Title: Os04g0566400 protein (Os04g0566400) in Oryza sativa

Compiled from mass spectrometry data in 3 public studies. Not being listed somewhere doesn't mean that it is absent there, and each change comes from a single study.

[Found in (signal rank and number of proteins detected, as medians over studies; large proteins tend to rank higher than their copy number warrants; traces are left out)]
shoot (Oryza sativa with Rhizoctonia solani); rank 1600 of 4300 (1 study)
shoot; rank 1600 of 4300 (1 study)
leaf; rank 3000 of 6800 (2 studies, 1900 to 4100)